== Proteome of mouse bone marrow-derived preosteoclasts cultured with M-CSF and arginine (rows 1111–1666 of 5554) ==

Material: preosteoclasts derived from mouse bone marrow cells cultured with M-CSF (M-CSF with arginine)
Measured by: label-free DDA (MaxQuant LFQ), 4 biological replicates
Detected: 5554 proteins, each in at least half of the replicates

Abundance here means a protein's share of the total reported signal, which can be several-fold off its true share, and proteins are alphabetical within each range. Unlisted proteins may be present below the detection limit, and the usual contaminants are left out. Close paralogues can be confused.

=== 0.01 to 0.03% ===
Abca1 (Phospholipid-transporting ATPase ABCA1); Abcb6 (ATP-binding cassette sub-family B member 6); Abcb7 (Iron-sulfur clusters transporter ABCB7, mitochondrial); Abr (Active breakpoint cluster region-related protein); Abracl (Costars family protein ABRACL); Acaca (Acetyl-CoA carboxylase 1); Acad9 (Complex I assembly factor ACAD9, mitochondrial); Acat2 (Acetyl-CoA acetyltransferase, cytosolic); Acbd3 (Golgi resident protein GCP60); Acin1 (Apoptotic chromatin condensation inducer in the nucleus); Acot2 (Acyl-coenzyme A thioesterase 2, mitochondrial); Acot7 (Cytosolic acyl coenzyme A thioester hydrolase); Acox3 (Peroxisomal acyl-coenzyme A oxidase 3); Acp1 (Low molecular weight phosphotyrosine protein phosphatase).
Actb (Actin, beta); Actl6a (Actin-like protein 6A); Ada (Adenosine deaminase); Adprh (ADP-ribosylhydrolase ARH1); Agl (Glycogen debranching enzyme); Ago2 (Protein argonaute-2); Agps (Alkyldihydroxyacetonephosphate synthase, peroxisomal); Aimp1 (Aminoacyl tRNA synthase complex-interacting multifunctional protein 1); Aimp2 (Aminoacyl tRNA synthase complex-interacting multifunctional protein 2); Ak2 (Adenylate kinase 2, mitochondrial); Ak3 (GTP:AMP phosphotransferase AK3, mitochondrial); Akr1c13 (Aldo-keto reductase family 1 member C13); Aldh16a1 (Aldehyde dehydrogenase family 16 member A1); Aldh18a1 (Delta-1-pyrroline-5-carboxylate synthase).
Aldh1a1 (Aldehyde dehydrogenase 1A1); Aldh1b1 (Aldehyde dehydrogenase X, mitochondrial); Aldh1l1 (Cytosolic 10-formyltetrahydrofolate dehydrogenase); Alox15 (Polyunsaturated fatty acid lipoxygenase ALOX15); Alyref/Alyref2 (THO complex subunit 4); Amdhd2 (N-acetylglucosamine-6-phosphate deacetylase); Ano6 (Anoctamin-6); Anp32e (Acidic leucine-rich nuclear phosphoprotein 32 family member E); Ap2s1 (AP-2 complex subunit sigma); Ap3m1 (AP-3 complex subunit mu-1); Apaf1 (Apoptotic protease-activating factor 1); Apmap (Adipocyte plasma membrane-associated protein); Arf6 (ADP-ribosylation factor 6); Arhgap17 (Rho GTPase-activating protein 17).
Arhgap18 (Rho GTPase-activating protein 18); Arhgap25 (Rho GTPase-activating protein 25); Arhgef6 (Rho guanine nucleotide exchange factor 6); Arhgef7 (Rho guanine nucleotide exchange factor 7); Arl6ip5 (PRA1 family protein 3); Arl8a (ADP-ribosylation factor-like protein 8A); Arrb1 (Beta-arrestin-1); Atad3a (ATPase family AAA domain-containing protein 3A); Atox1 (Copper transport protein ATOX1); Atp13a1 (Endoplasmic reticulum transmembrane helix translocase); Atp2a3 (Sarcoplasmic/endoplasmic reticulum calcium ATPase 3); Atp5f1e (ATP synthase F(1) complex subunit epsilon, mitochondrial); Atp5me (ATP synthase F(0) complex subunit e, mitochondrial); Atp6v1d (V-type proton ATPase subunit D).
Atp6v1f (V-type proton ATPase subunit F); Babam2 (BRISC and BRCA1-A complex member 2); Basp1 (Brain acid soluble protein 1); Bax (Apoptosis regulator BAX); Baz1b (Tyrosine-protein kinase BAZ1B); Bid (BH3-interacting domain death agonist); Bin2 (Bridging integrator 2); Birc6 (Dual E2 ubiquitin-conjugating enzyme/E3 ubiquitin-protein ligase BIRC6); Brcc3 (Lys-63-specific deubiquitinase BRCC36); Brox (BRO1 domain-containing protein BROX); Bub3 (Mitotic checkpoint protein BUB3); C1qbp (Complement component 1 Q subcomponent-binding protein, mitochondrial); C1qc (Complement C1q subcomponent subunit C); Calu (Calumenin).
Camk1 (Calcium/calmodulin-dependent protein kinase type 1); Camk1d (Calcium/calmodulin-dependent protein kinase type 1D); Camk2d (Calcium/calmodulin-dependent protein kinase type II subunit delta); Cbl (E3 ubiquitin-protein ligase CBL); Cbr3 (Carbonyl reductase [NADPH] 3); Ccar1 (Cell division cycle and apoptosis regulator protein 1); Ccar2 (Cell cycle and apoptosis regulator protein 2); Ccdc22 (Coiled-coil domain-containing protein 22); Ccdc47 (PAT complex subunit CCDC47); Ccdc93 (Coiled-coil domain-containing protein 93); Cd44 (CD44 antigen); Cdk5 (Cyclin-dependent kinase 5); Cers2 (Ceramide synthase 2); Chd2 (Chromodomain-helicase-DNA-binding protein 2).
Chi3l1 (Chitinase-3-like protein 1); Chordc1 (Cysteine and histidine-rich domain-containing protein 1); Ckap5 (Cytoskeleton-associated protein 5); Clint1 (Clathrin interactor 1); Clip1 (CAP-Gly domain-containing linker protein 1); Cln5 (Bis(monoacylglycero)phosphate synthase CLN5); Cmas (N-acylneuraminate cytidylyltransferase); Cmtr1 (Cap-specific mRNA (nucleoside-2'-O-)-methyltransferase 1); Cnp (2',3'-cyclic-nucleotide 3'-phosphodiesterase); Colgalt1 (Procollagen galactosyltransferase 1); Commd9 (COMM domain-containing protein 9); Cope (Coatomer subunit epsilon); Cops2 (COP9 signalosome complex subunit 2); Copz1 (Coatomer subunit zeta-1).
Cpne1 (Copine-1); Cpt2 (Carnitine O-palmitoyltransferase 2, mitochondrial); Crat (Carnitine O-acetyltransferase); Crkl (Crk-like protein); Cryl1 (Lambda-crystallin homolog); Csnk2a1 (Casein kinase II subunit alpha); Ctbp2 (C-terminal-binding protein 2); Cul1 (Cullin-1); Cul2 (Cullin-2); Cul3 (Cullin-3); Cul4b (Cullin-4B); Cul5 (Cullin-5); Cuta (Protein CutA); Cyb5a (Cytochrome b5).
Cyb5r1 (NADH-cytochrome b5 reductase 1); Cybc1 (Cytochrome b-245 chaperone 1); Dad1 (Dolichyl-diphosphooligosaccharide--protein glycosyltransferase subunit DAD1); Daglb (Diacylglycerol lipase-beta); Dbt (Lipoamide acyltransferase component of branched-chain alpha-keto acid dehydrogenase complex, mitochondrial); Dcps (m7GpppX diphosphatase); Dcxr (L-xylulose reductase); Ddx19a (ATP-dependent RNA helicase DDX19A); Ddx23 (Probable ATP-dependent RNA helicase DDX23); Ddx39a (ATP-dependent RNA helicase DDX39A); Ddx42 (ATP-dependent RNA helicase DDX42); Ddx46 (Probable ATP-dependent RNA helicase DDX46); Decr1 (2,4-dienoyl-CoA reductase [(3E)-enoyl-CoA-producing], mitochondrial); Dennd4c (DENN domain-containing protein 4C).
Dera (Deoxyribose-phosphate aldolase); Dglucy (D-glutamate cyclase, mitochondrial); Dhdh (Trans-1,2-dihydrobenzene-1,2-diol dehydrogenase); Dhfr (Dihydrofolate reductase); Dhrs7 (Dehydrogenase/reductase SDR family member 7); Dhx58 (ATP-dependent RNA helicase DHX58); Diaph2 (Protein diaphanous homolog 2); Dip2b (Disco-interacting protein 2 homolog B); Dkc1 (H/ACA ribonucleoprotein complex subunit DKC1); Dnaja2 (DnaJ homolog subfamily A member 2); Dnajb11 (DnaJ homolog subfamily B member 11); Dnajc3 (DnaJ homolog subfamily C member 3); Dnajc8 (DnaJ homolog subfamily C member 8); Dock7 (Dedicator of cytokinesis protein 7).
Dpy30 (Protein dpy-30 homolog); Drg1 (Developmentally-regulated GTP-binding protein 1); Dtx3l (E3 ubiquitin-protein ligase DTX3L); Dusp3 (Dual specificity protein phosphatase 3); Dync1i2 (Cytoplasmic dynein 1 intermediate chain 2); Dynlrb1 (Dynein light chain roadblock-type 1); Dynlt1 (Dynein light chain Tctex-type 1); Ecpas (Proteasome adapter and scaffold protein ECM29); Eif1ax (Eukaryotic translation initiation factor 1A, X-chromosomal); Eif2a (Eukaryotic translation initiation factor 2A); Eif3d (Eukaryotic translation initiation factor 3 subunit D); Eif3h (Eukaryotic translation initiation factor 3 subunit H); Eif3k (Eukaryotic translation initiation factor 3 subunit K); Eif4b (Eukaryotic translation initiation factor 4B).
Eif4e (Eukaryotic translation initiation factor 4E); Eif5 (Eukaryotic translation initiation factor 5); Emb (Embigin); Emc1 (ER membrane protein complex subunit 1); Eml2 (Echinoderm microtubule-associated protein-like 2); Epb42 (Protein 4.2); Ephx1 (Epoxide hydrolase 1); Eps15l1 (Epidermal growth factor receptor substrate 15-like 1); Erbin (Erbin); Ero1a (ERO1-like protein alpha); Etfdh (Electron transfer flavoprotein-ubiquinone oxidoreductase, mitochondrial); Evl (Ena/VASP-like protein); Fcer1g (High affinity immunoglobulin epsilon receptor subunit gamma); Fcgr2 (Low affinity immunoglobulin gamma Fc region receptor II).
Fcho2 (F-BAR domain only protein 2); Fkbp15 (FK506-binding protein 15); Fubp1 (Far upstream element-binding protein 1); Fyb1 (FYN-binding protein 1); Gak (Cyclin-G-associated kinase); Galk1 (Galactokinase); Galnt7 (N-acetylgalactosaminyltransferase 7); Gas7 (Growth arrest-specific protein 7); Gatd3 (Glutamine amidotransferase-like class 1 domain-containing protein 3, mitochondrial); Gatm (Glycine amidinotransferase, mitochondrial); Gbe1 (1,4-alpha-glucan-branching enzyme); Gclc (Glutamate--cysteine ligase catalytic subunit); Gdi1 (Rab GDP dissociation inhibitor alpha); Gfpt1 (Glutamine--fructose-6-phosphate aminotransferase [isomerizing] 1).
Gfus (GDP-L-fucose synthase); Ggh (Gamma-glutamyl hydrolase); Git2 (GIT ArfGAP 2); Gls (Glutaminase kidney isoform, mitochondrial); Glul (Glutamine synthetase); Glyr1 (Cytokine-like nuclear factor N-PAC); Gm20425; Gmppa (Mannose-1-phosphate guanylyltransferase regulatory subunit alpha); Gmppb (Mannose-1-phosphate guanylyltransferase catalytic subunit beta); Gmpr2 (GMP reductase 2); Gnai3 (Guanine nucleotide-binding protein G(i) subunit alpha-3); Gnaq (Guanine nucleotide-binding protein G(q) subunit alpha); Gnas (Guanine nucleotide-binding protein G(s) subunit alpha isoforms short); Gng12 (Guanine nucleotide-binding protein G(I)/G(S)/G(O) subunit gamma-12).
Golgb1 (Golgin B1); Gps1 (COP9 signalosome complex subunit 1); Gpx4 (Phospholipid hydroperoxide glutathione peroxidase GPX4); Gstp1/Gstp2 (Glutathione S-transferase P 1); Gyg1 (Glycogenin-1); H1-0 (Histone H1.0); H2-Ab1 (H-2 class II histocompatibility antigen, A beta chain); H2-K1 (H-2 class I histocompatibility antigen, K-B alpha chain); H3-3a/H3-5 (Histone H3.3); H6pd (GDH/6PGL endoplasmic bifunctional protein); Hadh (Hydroxyacyl-coenzyme A dehydrogenase, mitochondrial); Hagh (Hydroxyacylglutathione hydrolase, mitochondrial); Hck (Tyrosine-protein kinase HCK); Hgs (Hepatocyte growth factor-regulated tyrosine kinase substrate).
Hint1 (Adenosine 5'-monophosphoramidase HINT1); Hm13 (Signal peptide peptidase); Hmbs (Porphobilinogen deaminase); Hnrnpab (Heterogeneous nuclear ribonucleoprotein A/B); Hnrnph1 (Heterogeneous nuclear ribonucleoprotein H); Hnrnph2 (Heterogeneous nuclear ribonucleoprotein H2); Hnrnpll (Heterogeneous nuclear ribonucleoprotein L-like); Hnrnpr (Heterogeneous nuclear ribonucleoprotein Q); Hsph1 (Heat shock protein 105 kDa); Htatip2 (Protein HTATIP2); Htt (Huntingtin); Idh3g (Isocitrate dehydrogenase [NAD] subunit gamma 1, mitochondrial); Idi1 (Isopentenyl-diphosphate Delta-isomerase 1); Ifi205b (Interferon-activable protein 205-B).
Ifi207 (Interferon activated gene 207); Ifit1 (Antiviral innate immune response effector IFIT1); Ifit2 (Interferon-induced protein with tetratricopeptide repeats 2); Igf2r (Cation-independent mannose-6-phosphate receptor); Inppl1 (Phosphatidylinositol 3,4,5-trisphosphate 5-phosphatase 2); Ipo4 (Importin-4); Isoc1 (Isochorismatase domain-containing protein 1); Ist1 (IST1 homolog); Itga2b (Integrin alpha-IIb); Itga5 (Integrin alpha-5); Itga6 (Integrin alpha-6); Itgav (Integrin alpha-V); Itsn1 (Intersectin-1); Itsn2 (Intersectin-2).
Jak1 (Tyrosine-protein kinase JAK1); Khdrbs1 (KH domain-containing, RNA-binding, signal transduction-associated protein 1); Kif13b (Kinesin-like protein); Klc1 (Kinesin light chain 1); Kpna4 (Importin subunit alpha-3); Lamtor2 (Ragulator complex protein LAMTOR2); Lamtor3 (Ragulator complex protein LAMTOR3); Letm1 (Mitochondrial proton/calcium exchanger protein); Lgals9 (Galectin-9); Lims1 (LIM and senescent cell antigen-like-containing domain protein 1); Lpcat2 (Lysophosphatidylcholine acyltransferase 2); Lpxn (Leupaxin); Lsp1 (Lymphocyte-specific protein 1); Luc7l2 (Putative RNA-binding protein Luc7-like 2).
Ly9 (T-lymphocyte surface antigen Ly-9); Lypla1 (Acyl-protein thioesterase 1); M6pr (Cation-dependent mannose-6-phosphate receptor); Magt1 (Dolichyl-diphosphooligosaccharide--protein glycosyltransferase subunit MAGT1); Man2a1 (Alpha-mannosidase 2); Mapre2 (Microtubule-associated protein RP/EB family member 2); Mat2a (S-adenosylmethionine synthase isoform type-2); Mbnl1 (Muscleblind-like protein 1); Mcm4 (DNA replication licensing factor MCM4); Mcm7 (DNA replication licensing factor MCM7); Mcts1 (Malignant T-cell-amplified sequence 1); Mesd (LRP chaperone MESD); Metap2 (Methionine aminopeptidase 2); Mlec (Malectin).
Mmp8 (Neutrophil collagenase); Mms19 (MMS19 nucleotide excision repair protein homolog); Mob1a (MOB kinase activator 1A); Mogs (Mannosyl-oligosaccharide glucosidase); Mon2 (Protein MON2 homolog); Mpc2 (Mitochondrial pyruvate carrier 2); Mroh1 (Maestro heat-like repeat-containing protein family member 1); Msr1 (Macrophage scavenger receptor types I and II); Msra (Mitochondrial peptide methionine sulfoxide reductase); Mtap (S-methyl-5'-thioadenosine phosphorylase); Mtarc2 (Mitochondrial amidoxime reducing component 2); Mtmr6 (Phosphatidylinositol-3,5-bisphosphate 3-phosphatase MTMR6); Mtmr9 (Myotubularin-related protein 9); Mtr (Methionine synthase).
Mtrex (Exosome RNA helicase MTR4); Myg1 (MYG1 exonuclease); Myo1e (Unconventional myosin-Ie); Naa50 (N-alpha-acetyltransferase 50); Nap1l1 (Nucleosome assembly protein 1-like 1); Napg (Gamma-soluble NSF attachment protein); Nasp (Nuclear autoantigenic sperm protein); Ncstn (Nicastrin); Ndufa12 (NADH dehydrogenase [ubiquinone] 1 alpha subcomplex subunit 12); Ndufa8 (NADH dehydrogenase [ubiquinone] 1 alpha subcomplex subunit 8); Ndufs3 (NADH dehydrogenase [ubiquinone] iron-sulfur protein 3, mitochondrial); Ndufv1 (NADH dehydrogenase [ubiquinone] flavoprotein 1, mitochondrial); Nek7 (Serine/threonine-protein kinase Nek7); Nfkb1 (Nuclear factor NF-kappa-B p105 subunit).
Nherf1 (Na(+)/H(+) exchange regulatory cofactor NHE-RF1); Ninj1 (Ninjurin-1); Nipsnap3b (Protein NipSnap homolog 3B); Nisch (Nischarin); Nit2 (Omega-amidase NIT2); Nln (Neurolysin, mitochondrial); Nmral1 (NmrA-like family domain-containing protein 1); Nmt1 (Glycylpeptide N-tetradecanoyltransferase 1); Nomo1 (BOS complex subunit NOMO1); Npl (N-acetylneuraminate lyase); Nsfl1c (NSFL1 cofactor p47); Nt5c (5'(3')-deoxyribonucleotidase, cytosolic type); Nt5c2 (Cytosolic purine 5'-nucleotidase); Nt5c3a (Cytosolic 5'-nucleotidase 3A).
Nudt21 (Cleavage and polyadenylation specificity factor subunit 5); Nup155 (Nuclear pore complex protein Nup155); Nup85 (Nuclear pore complex protein Nup85); Nutf2 (Nuclear transport factor 2); Oas3 (2'-5'-oligoadenylate synthase 3); Oat (Ornithine aminotransferase, mitochondrial); Ogt (UDP-N-acetylglucosamine--peptide N-acetylglucosaminyltransferase 110 kDa subunit); Osbp (Oxysterol-binding protein 1); Osbpl11 (Oxysterol-binding protein-related protein 11); Osbpl9 (Oxysterol-binding protein-related protein 9); Otub1 (Ubiquitin thioesterase OTUB1); Oxsr1 (Serine/threonine-protein kinase OSR1); Paox (Peroxisomal N(1)-acetyl-spermine/spermidine oxidase); Parp9 (Protein mono-ADP-ribosyltransferase PARP9).
Pcca (Propionyl-CoA carboxylase alpha chain, mitochondrial); Pccb (Propionyl-CoA carboxylase beta chain, mitochondrial); Pcmt1 (Protein-L-isoaspartate(D-aspartate) O-methyltransferase); Pdcd10 (Programmed cell death protein 10); Pdcd5 (Programmed cell death protein 5); Pds5b (Sister chromatid cohesion protein PDS5 homolog B); Pf4 (Platelet factor 4); Pgm2 (Phosphopentomutase); Pgp (Glycerol-3-phosphate phosphatase); Pgrmc1 (Membrane-associated progesterone receptor component 1); Pi4ka (Phosphatidylinositol 4-kinase alpha); Pigs (GPI-anchor transamidase component PIGS); Pik3cg (Phosphatidylinositol 4,5-bisphosphate 3-kinase catalytic subunit gamma isoform); Pik3r1 (Phosphatidylinositol 3-kinase regulatory subunit alpha).
Pitpnb (Phosphatidylinositol transfer protein beta isoform); Pkn1 (Serine/threonine-protein kinase N1); Pla2g15 (Lysosomal phospholipase A and acyltransferase); Pla2g4a (Cytosolic phospholipase A2); Plpbp (Pyridoxal phosphate homeostasis protein); Plrg1 (Pleiotropic regulator 1); Pml (Protein PML); Pmpca (Mitochondrial-processing peptidase subunit alpha); Pmpcb (Mitochondrial-processing peptidase subunit beta); Pnpt1 (Polyribonucleotide nucleotidyltransferase 1, mitochondrial); Polr2b (DNA-directed RNA polymerase II subunit RPB2); Ppfibp2 (Liprin-beta-2); Ppp1r21 (Protein phosphatase 1 regulatory subunit 21); Ppp2ca (Serine/threonine-protein phosphatase 2A catalytic subunit alpha isoform).
Ppp2r2a (Serine/threonine-protein phosphatase 2A 55 kDa regulatory subunit B alpha isoform); Ppp2r5a (Serine/threonine-protein phosphatase 2A 56 kDa regulatory subunit alpha isoform); Ppp2r5d (Serine/threonine-protein phosphatase 2A 56 kDa regulatory subunit); Ppp3ca (Protein phosphatase 3 catalytic subunit alpha); Ppp6c (Serine/threonine-protein phosphatase 6 catalytic subunit); Ppp6r3 (Serine/threonine-protein phosphatase 6 regulatory subunit 3); Prdx3 (Thioredoxin-dependent peroxide reductase, mitochondrial); Prkcb (Protein kinase C beta type); Prkch (Protein kinase C eta type); Prmt5 (Protein arginine N-methyltransferase 5); Prpf40a (Pre-mRNA-processing factor 40 homolog A); Prpf6 (Pre-mRNA-processing factor 6); Prps2 (Ribose-phosphate pyrophosphokinase 2); Prpsap2 (Phosphoribosyl pyrophosphate synthase-associated protein 2).
Prxl2b (Prostamide/prostaglandin F synthase); Psip1 (PC4 and SFRS1-interacting protein); Psmb5 (Proteasome subunit beta type-5); Psmd4 (26S proteasome non-ATPase regulatory subunit 4); Psmd9 (26S proteasome non-ATPase regulatory subunit 9); Psme3 (Proteasome activator complex subunit 3); Ptgr3 (Prostaglandin reductase-3); Ptpn11 (Tyrosine-protein phosphatase non-receptor type 11); Ptpn23 (Tyrosine-protein phosphatase non-receptor type 23); Ptprj (Receptor-type tyrosine-protein phosphatase eta); Puf60 (Poly(U)-binding-splicing factor PUF60); Pycr2 (Pyrroline-5-carboxylate reductase 2); Qdpr (Dihydropteridine reductase); Qki (KH domain-containing RNA-binding protein QKI).
Rab18 (Ras-related protein Rab-18); Rab21 (Ras-related protein Rab-21); Rab31 (Ras-related protein Rab-31); Rab35 (Ras-related protein Rab-35); Rab3gap2 (Rab3 GTPase-activating protein non-catalytic subunit); Rad23b (UV excision repair protein RAD23 homolog B); Ralb (Ras-related protein Ral-B); Rasa3 (Ras GTPase-activating protein 3); Rbbp7 (Histone-binding protein RBBP7); Rbm39 (RNA-binding protein 39); Rbmxl1 (RNA binding motif protein, X-linked-like-1); Rbpj (Recombining binding protein suppressor of hairless); Retnlg (Resistin-like gamma); Rgs10 (Regulator of G-protein signaling 10).
Rnasel (2-5A-dependent ribonuclease); Rock2 (Rho-associated protein kinase 2); Rp2 (Protein XRP2); Rpl36a (Large ribosomal subunit protein eL42); Rps24 (Small ribosomal subunit protein eS24); Rps27 (Small ribosomal subunit protein eS27); Rps29 (Small ribosomal subunit protein uS14); Rps6ka3 (Ribosomal protein S6 kinase alpha-3); Rragc/Rragd (Ras-related GTP-binding protein C); Rrm1 (Ribonucleoside-diphosphate reductase large subunit); Rtn1 (Reticulon-1); Rtn3 (Reticulon-3); RTRAF (RNA transcription, translation and transport factor protein); Rttn (Rotatin).
Rufy1 (RUN and FYVE domain-containing protein 1); Sae1 (SUMO-activating enzyme subunit 1); Samd9l (Sterile alpha motif domain-containing protein 9-like); Samm50 (Sorting and assembly machinery component 50 homolog); Sar1a (Small COPII coat GTPase SAR1A); Sart3 (Spliceosome associated factor 3, U4/U6 recycling protein); Scarb2 (Lysosome membrane protein 2); Scfd1 (Sec1 family domain-containing protein 1); Sdhc (Succinate dehydrogenase cytochrome b560 subunit, mitochondrial); Sec13 (Protein SEC13 homolog); Sec23a (Protein transport protein Sec23A); Sec23ip (SEC23-interacting protein); Sec24d (SEC24 homolog D, COPII coat complex component); Sec61g (Protein transport protein Sec61 subunit gamma).
Sec63 (Translocation protein SEC63 homolog); Serbp1 (SERPINE1 mRNA-binding protein 1); Sf1 (Splicing factor 1); Sf3a3 (Splicing factor 3A subunit 3); Sgsh (Heparan N-sulfatase); Sh3bp1 (SH3 domain-binding protein 1); Sh3gl1 (Endophilin-A2); Sh3glb1 (Endophilin-B1); Sh3kbp1 (SH3 domain-containing kinase-binding protein 1); Sin3a (Paired amphipathic helix protein Sin3a); Sirpa (Tyrosine-protein phosphatase non-receptor type substrate 1); Skic2 (Superkiller complex protein 2); Slc25a13 (Electrogenic aspartate/glutamate antiporter SLC25A13, mitochondrial); Slc25a20 (Mitochondrial carnitine/acylcarnitine carrier protein).
Slk (STE20-like serine/threonine-protein kinase); Smarca4 (SWI/SNF-related matrix-associated actin-dependent regulator of chromatin subfamily A member 4); Smc2 (Structural maintenance of chromosomes protein 2); Smc4 (Structural maintenance of chromosomes protein 4); Smu1 (WD40 repeat-containing protein SMU1); Snrpa (U1 small nuclear ribonucleoprotein A); Snrpb/Snrpn (Small nuclear ribonucleoprotein-associated protein B); Snrpg (Small nuclear ribonucleoprotein G); Snx12 (Sorting nexin-12); Snx27 (Sorting nexin-27); Snx6 (Sorting nexin-6); Snx8 (Sorting nexin-8); Snx9 (Sorting nexin-9); Soat1 (Sterol O-acyltransferase 1).
Spcs2 (Signal peptidase complex subunit 2); Spcs3 (Signal peptidase complex subunit 3); Spr (Sepiapterin reductase); Sptlc2 (Serine palmitoyltransferase 2); Srgap2 (SLIT-ROBO Rho GTPase-activating protein 2); Srp54 (Signal recognition particle subunit SRP54); Srp68 (Signal recognition particle subunit SRP68); Srsf3 (Serine/arginine-rich splicing factor 3); Srsf5 (Serine/arginine-rich splicing factor 5); Ssr1 (Translocon-associated protein subunit alpha); Stag2 (Cohesin subunit SA-2); Stat2 (Signal transducer and activator of transcription); Stat5b (Signal transducer and activator of transcription 5B); Stat6 (Signal transducer and transcription activator 6).
Steap3 (Metalloreductase STEAP3); Stk10 (Serine/threonine-protein kinase 10); Stk24 (Serine/threonine-protein kinase 24); Stk38 (Serine/threonine-protein kinase 38); Strn (Striatin); Sts (Steryl-sulfatase); Stx12 (Syntaxin-12); Stx7 (Syntaxin-7); Stxbp3 (Syntaxin-binding protein 3); Stxbp5 (Syntaxin-binding protein 5); Supt5h (Transcription elongation factor SPT5); Syne1 (Nesprin-1); Synj1 (Synaptojanin-1); Sypl1 (Synaptophysin-like protein 1).
Taok3 (Serine/threonine-protein kinase TAO3); Tap1 (Antigen peptide transporter 1); Tap2 (Antigen peptide transporter 2); Tbc1d15 (TBC1 domain family member 15); Tbca (Tubulin-specific chaperone A); Tbcd (Tubulin-specific chaperone D); Tbxas1 (Thromboxane-A synthase); Tcea1 (Transcription elongation factor A protein 1); Tcerg1 (Transcription elongation regulator 1); Themis2 (Protein THEMIS2); Thoc2 (THO complex subunit 2); Thop1 (Thimet oligopeptidase); Thrap3 (Thyroid hormone receptor-associated protein 3); Timm44 (Mitochondrial import inner membrane translocase subunit TIM44).
Timm50 (Mitochondrial import inner membrane translocase subunit TIM50); Tlr9 (Toll-like receptor 9); Tm9sf2 (Transmembrane 9 superfamily member 2); Tm9sf4 (Transmembrane 9 superfamily member 4); Tmco1 (Calcium load-activated calcium channel); Tmed2 (Transmembrane emp24 domain-containing protein 2); Tmed5 (Transmembrane emp24 domain-containing protein 5); Tmed7 (Transmembrane emp24 domain-containing protein 7); Tmed9 (Transmembrane emp24 domain-containing protein 9); Tmem214 (Transmembrane protein 214); Tmx1 (Thioredoxin-related transmembrane protein 1); Tnfaip2 (Tumor necrosis factor alpha-induced protein 2); Tnfaip8 (Tumor necrosis factor alpha-induced protein 8); Tomm34 (Mitochondrial import receptor subunit TOM34).
Tomm40 (Mitochondrial import receptor subunit TOM40 homolog); Tor1aip1 (Torsin-1A-interacting protein 1); Tpd52l2 (Tumor protein D54); Tra2b (Transformer-2 protein homolog beta); Trappc8 (Trafficking protein particle complex 8); Trex1 (Three-prime repair exonuclease 1); Trim14 (Tripartite motif-containing protein 14); Trim25 (E3 ubiquitin/ISG15 ligase TRIM25); Trip12 (E3 ubiquitin-protein ligase TRIP12); Trrap (Transformation/transcription domain-associated protein); Tsn (Translin); Txndc17 (Thioredoxin domain-containing protein 17); U2surp (U2 snRNP-associated SURP motif-containing protein); Uba7 (Ubiquitin-like modifier-activating enzyme 7).
Ube2d3 (Ubiquitin-conjugating enzyme E2 D3); Ube2k (Ubiquitin-conjugating enzyme E2 K); Ube2m (NEDD8-conjugating enzyme Ubc12); Uchl3/Uchl4 (Ubiquitin carboxyl-terminal hydrolase isozyme L3); Uchl5 (Ubiquitin carboxyl-terminal hydrolase isozyme L5); Ufc1 (Ubiquitin-fold modifier-conjugating enzyme 1); Ufm1 (Ubiquitin-fold modifier 1); Uqcrb (Cytochrome b-c1 complex subunit 7); Uqcrfs1 (Cytochrome b-c1 complex subunit Rieske, mitochondrial); Uqcrq (Cytochrome b-c1 complex subunit 8); Urod (Uroporphyrinogen decarboxylase); Usp15 (Ubiquitin carboxyl-terminal hydrolase 15); Usp24 (Ubiquitin carboxyl-terminal hydrolase 24); Usp39 (Ubiquitin carboxyl-terminal hydrolase 39).
Usp4 (Ubiquitin carboxyl-terminal hydrolase 4); Utp20 (Small subunit processome component 20 homolog); Vamp8 (Vesicle-associated membrane protein 8); Vapb (Vesicle-associated membrane protein-associated protein B); Vasp (Vasodilator-stimulated phosphoprotein); Vcpip1 (Deubiquitinating protein VCPIP1); Vps11 (Vacuolar protein sorting-associated protein 11 homolog); Vps16 (Vacuolar protein sorting-associated protein 16 homolog); Vps18 (Vacuolar protein sorting-associated protein 18 homolog); Vps26c (Vacuolar protein sorting-associated protein 26C); Vps35l (VPS35 endosomal protein-sorting factor-like); Vps41 (Vacuolar protein sorting-associated protein 41 homolog); Vps52 (Vacuolar protein sorting-associated protein 52 homolog); Vrk1 (Serine/threonine-protein kinase VRK1).
Wdfy3 (WD repeat and FYVE domain-containing protein 3); Wdr81 (WD repeat-containing protein 81); Wdr91 (WD repeat-containing protein 91); Xpo7 (Exportin-7); Xrn2 (5'-3' exoribonuclease 2); Ybx1 (Y-box-binding protein 1); Ykt6 (Synaptobrevin homolog YKT6); Zc3h6 (Zinc finger CCCH domain-containing protein 6); Znfx1 (NFX1-type zinc finger-containing protein 1); Zzef1 (Zinc finger ZZ-type and EF-hand domain-containing protein 1).